Mediator of replication checkpoint protein 1 (MRC1), Saccharomyces cerevisiae

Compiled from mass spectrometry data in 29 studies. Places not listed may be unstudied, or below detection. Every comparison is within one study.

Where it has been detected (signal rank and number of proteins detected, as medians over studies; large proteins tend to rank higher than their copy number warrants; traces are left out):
• cultured cells	rank 2300 of 3800 (15 studies, middle half 2000 to 2400)

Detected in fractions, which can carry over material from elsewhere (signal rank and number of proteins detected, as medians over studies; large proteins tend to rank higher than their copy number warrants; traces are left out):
• cultured cells, chromatin	rank 270 of 4300 (2 studies, 54 to 480)
• cultured cells, nucleus	rank 920 of 3400 (1 study)

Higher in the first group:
• Saccharomyces cerevisiae P1 strain colonies grown 4 days on GMA medium; whi2 deletion vs wild type: 1.6-fold (n=3)
• Saccharomyces cerevisiae P1 strain colonies grown 4 days on GMA medium; psr1 psr2 double deletion vs wild type: 1.5-fold (n=3)
• Saccharomyces cerevisiae chemostat cultures at dilution rate 0.2 per hour; nitrogen limitation (C/N 50) vs carbon limitation: 1.5-fold (n=2)
• Saccharomyces cerevisiae anchor-away strain cells; 42 °C for 30 min vs 25 °C, control strain: 3.3-fold (n=3)
• Saccharomyces cerevisiae anchor-away strain cells; Hsf1 depletion with Msn2/Msn4 deletion vs control strain, at 37 °C for 30 min: 3-fold (n=3)

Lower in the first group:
• wild-type Saccharomyces cerevisiae cells grown in SCD medium; tunicamycin (4 h) vs untreated: 2.2-fold (n=4)
• soluble fraction of Saccharomyces cerevisiae cultures; 42 °C for 30 min vs 25 °C: 1.8-fold (n=6)
• chromatin fraction of alpha-factor G1-arrested Saccharomyces cerevisiae cells; Zeocin vs untreated, in wild-type cells: 1.7-fold (n=3)
• Saccharomyces cerevisiae BY4741 cells; 2 h glycerol at 37°C vs glucose, wild type: 1.6-fold (n=4)
• clarified lysate of Saccharomyces cerevisiae BY4742 cells from log-phase culture; desiccated and rehydrated soluble fraction vs total lysate: 2.1-fold (n=3)

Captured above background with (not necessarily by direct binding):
• anti-GFP pull-downs from rapamycin-treated Saccharomyces cerevisiae cells; eGFP-Atg8 pull-down (Ede1 AIM mutant) vs untagged control: 2.3-fold (n=4)
• anti-GFP pull-downs from Saccharomyces cerevisiae cells; GFP-Psf2 pull-down vs untagged control, S phase: 54000-fold (n=3)
• anti-GFP pull-downs from Saccharomyces cerevisiae cells; GFP-Psf2 pull-down vs untagged control, hydroxyurea-arrested S phase: 70000-fold (n=3)
• streptavidin pull-downs from Saccharomyces cerevisiae cells; Tpk2-TurboID pull-down vs wild type without TurboID: 4.6-fold (n=2)

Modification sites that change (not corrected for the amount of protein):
• S121 phosphorylation (P25588): Saccharomyces cerevisiae wild-type cells grown in synthetic dextrose complete medium; nitrogen starvation vs exponential growth, wild type: 3.2-fold lower (n=6)
• S121 phosphorylation (P25588): Saccharomyces cerevisiae BY4741 cells; starvation vs exponential growth: 3.4-fold lower (n=2)
• S164 phosphorylation (P25588): Saccharomyces cerevisiae wild-type cells grown in synthetic dextrose complete medium; nitrogen starvation vs exponential growth, wild type: 3.8-fold lower (n=6)
• S184 phosphorylation (P25588): Saccharomyces cerevisiae cells grown in synthetic dextrose complete medium; rim15 deletion vs wild type, both treated with rapamycin for 1 h: 4.6-fold lower (n=3)
• S184 phosphorylation (P25588): Saccharomyces cerevisiae cells grown in synthetic dextrose complete medium; rapamycin for 1 h vs untreated, in npr1 deletion cells: 1.6-fold higher (n=3)
• S189 phosphorylation (P25588): Saccharomyces cerevisiae wild-type cells grown in synthetic dextrose complete medium; nitrogen starvation vs exponential growth, wild type: 3-fold lower (n=6)
• S215 phosphorylation (P25588): Saccharomyces cerevisiae BY4741 cells; starvation vs exponential growth: quantified only in Exponential (n=2)
• S605 phosphorylation (P25588): Saccharomyces cerevisiae BY4741 cells; starvation vs exponential growth: 3.3-fold lower (n=2)
• S607 phosphorylation (P25588): Saccharomyces cerevisiae BY4741 cells; starvation vs exponential growth: 3.1-fold lower (n=2)
• S622 phosphorylation (P25588): Saccharomyces cerevisiae wild-type cells grown in synthetic dextrose complete medium; nitrogen starvation vs exponential growth, wild type: 2.1-fold lower (n=6)
• S807 phosphorylation (P25588): Saccharomyces cerevisiae BY4741 cells; starvation vs exponential growth: 1.9-fold lower (n=2)
• S924 phosphorylation (P25588): Saccharomyces cerevisiae wild-type cells grown in synthetic dextrose complete medium; nitrogen starvation vs exponential growth, wild type: 3.3-fold lower (n=6)
• S961 phosphorylation (P25588): Saccharomyces cerevisiae cells grown in synthetic dextrose complete medium; rapamycin for 1 h vs untreated, in npr1 deletion cells: 3.7-fold higher (n=3)
• S961 phosphorylation (P25588): Saccharomyces cerevisiae wild-type cells grown in synthetic dextrose complete medium; nitrogen starvation vs exponential growth, wild type: 2.6-fold lower (n=6)
• S965 phosphorylation (P25588): Saccharomyces cerevisiae wild-type cells grown in synthetic dextrose complete medium; nitrogen starvation vs exponential growth, wild type: 2.6-fold lower (n=6)
• S969 phosphorylation (P25588): Saccharomyces cerevisiae wild-type cells grown in synthetic dextrose complete medium; nitrogen starvation vs exponential growth, wild type: 2.1-fold lower (n=6)
• T123 phosphorylation (P25588): Saccharomyces cerevisiae wild-type cells grown in synthetic dextrose complete medium; nitrogen starvation vs exponential growth, wild type: 3.4-fold lower (n=6)
• T179 phosphorylation (P25588): Saccharomyces cerevisiae wild-type cells grown in synthetic dextrose complete medium; nitrogen starvation vs exponential growth, wild type: 4.2-fold lower (n=6)
• T191 phosphorylation (P25588): Saccharomyces cerevisiae wild-type cells grown in synthetic dextrose complete medium; nitrogen starvation vs exponential growth, wild type: 3.2-fold lower (n=6)
• T242 phosphorylation (P25588): W303 Saccharomyces cerevisiae cells synchronized in G1 with alpha factor and released; nocodazole mitotic arrest (90 min) vs early S-phase (30 min) after release from G1: 2.5-fold lower (n=3)
• T609 phosphorylation (P25588): Saccharomyces cerevisiae cells grown in SD medium; heat shock vs exponential growth, both untreated: quantified only in heat shock untreated (n=3)
• T963 phosphorylation (P25588): Saccharomyces cerevisiae wild-type cells grown in synthetic dextrose complete medium; nitrogen starvation vs exponential growth, wild type: 2.9-fold lower (n=6)